Title: Clostridioides difficile rpmI, Large ribosomal subunit protein bL35 [Q189N0]

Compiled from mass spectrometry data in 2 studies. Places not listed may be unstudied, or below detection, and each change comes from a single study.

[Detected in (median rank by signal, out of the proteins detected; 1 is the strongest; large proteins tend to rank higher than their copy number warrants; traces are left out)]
- cultured cells [#260 of 1700 (2 studies, 66 to 460)]
- cultured cells (Clostridioides difficile with Agathobacter rectalis) [#760 of 1700 (1 study)]

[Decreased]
- co-culture with Agathobacter rectalis vs mono-culture — Clostridioides difficile 630 grown anaerobically in mGAM medium — 2.1x (n=4)